## Bacillus subtilis frlB – Fructosamine deglycase FrlB [O32157]

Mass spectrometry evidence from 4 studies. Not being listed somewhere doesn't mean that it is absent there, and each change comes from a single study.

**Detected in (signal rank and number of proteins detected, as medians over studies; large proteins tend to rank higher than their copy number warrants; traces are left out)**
- pellicle biofilm	no. 810 of 2500 (1 study)
- cultured cells	no. 780 of 1900 (2 studies, 150 to 1400)

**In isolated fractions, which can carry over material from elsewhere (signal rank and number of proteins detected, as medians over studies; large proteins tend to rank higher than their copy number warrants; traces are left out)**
- cultured cells, cytosol	no. 250 of 1100 (1 study)

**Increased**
- Bacillus subtilis cultures grown in LB medium at 37 °C | ymcA deletion vs wild type, before heat shock | 2.7× (n=3)
- pellicle biofilm of Bacillus subtilis NCIB 3610 | 20 h vs 8 h of biofilm growth | 15× (n=3)
- pellicle biofilm of Bacillus subtilis NCIB 3610 | 32 h vs 8 h of biofilm growth | 20× (n=3)

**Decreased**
- Bacillus subtilis cultures grown in LB medium at 37 °C | 30 min at 54 °C vs before heat shock, ymcA deletion | 3.5× (n=3)
- Bacillus subtilis cultures grown in LB medium at 37 °C | 60 min at 54 °C vs before heat shock, ymcA deletion | 4.5× (n=3)